**PA3931 (Methionine ABC transporter substrate-binding protein) in Pseudomonas aeruginosa [Q9HX85]**

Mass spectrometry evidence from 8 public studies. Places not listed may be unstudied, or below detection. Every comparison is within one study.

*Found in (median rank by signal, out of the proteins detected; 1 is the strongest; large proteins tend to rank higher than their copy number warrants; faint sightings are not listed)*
intracellular in epithelial cells (Pseudomonas aeruginosa with Homo sapiens)	no. 570 of 4200 (1 study)
cultured cells	no. 570 of 2900 (6 studies, 390 to 1600)
cultured cells (Pseudomonas aeruginosa with Pseudomonas phage phiKZ)	no. 1700 of 3300 (1 study)

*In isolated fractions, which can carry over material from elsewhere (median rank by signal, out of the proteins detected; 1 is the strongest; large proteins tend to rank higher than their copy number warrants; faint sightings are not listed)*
cultured cells, soluble fraction	no. 570 of 2200 (1 study)

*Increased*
hydrogen peroxide (2 h) vs untreated 2 h control [Pseudomonas aeruginosa clinical isolate LESB58 grown in cation-adjusted Mueller-Hinton broth]: 6-fold (n=4)

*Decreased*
aztreonam (4 h) vs untreated 4 h control [Pseudomonas aeruginosa clinical isolate LESB58 grown in cation-adjusted Mueller-Hinton broth]: 5.2-fold (n=4)
carbenicillin (4 h) vs untreated 4 h control [Pseudomonas aeruginosa clinical isolate LESB58 grown in cation-adjusted Mueller-Hinton broth]: 4.5-fold (n=4)
piperacillin (4 h) vs untreated 4 h control [Pseudomonas aeruginosa clinical isolate LESB58 grown in cation-adjusted Mueller-Hinton broth]: 5.7-fold (n=4)

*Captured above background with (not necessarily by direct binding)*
heme probe IW02 vs DMSO [probe-labelled, biotin-enriched proteins from Pseudomonas aeruginosa PAO1 cells]: 2.6-fold (n=4)
10 µM D3 probe enrichment vs DMSO [streptavidin enrichments of D3 probe-labelled proteins from Pseudomonas aeruginosa PAO1 cells]: 2.5-fold (n=4)